CG17486 (Asparagine synthetase domain-containing protein CG17486), Drosophila melanogaster

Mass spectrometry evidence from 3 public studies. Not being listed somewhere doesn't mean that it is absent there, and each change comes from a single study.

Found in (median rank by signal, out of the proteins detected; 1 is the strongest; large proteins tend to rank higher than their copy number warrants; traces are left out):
- larva | #3200 of 5100 (2 studies, 3100 to 3300)
- prepupa | #4600 of 6900 (1 study)

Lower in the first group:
- dissected guts of adult female Drosophila melanogaster; P. entomophila infection (16 h) vs uninfected: 2.6x (n=5)